glnA – Glutamine synthetase in Campylobacter jejuni

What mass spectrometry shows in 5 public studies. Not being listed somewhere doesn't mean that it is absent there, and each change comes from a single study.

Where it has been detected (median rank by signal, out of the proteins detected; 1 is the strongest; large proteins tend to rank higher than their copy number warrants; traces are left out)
• cultured cells (Campylobacter jejuni with Lactococcus lactis); rank 45 of 170 (1 study)
• cultured cells; rank 200 of 960 (3 studies, 4 to 270)

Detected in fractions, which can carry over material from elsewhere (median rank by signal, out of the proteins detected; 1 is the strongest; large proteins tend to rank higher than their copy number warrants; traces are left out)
• cultured cells, periplasm; rank 93 of 330 (1 study)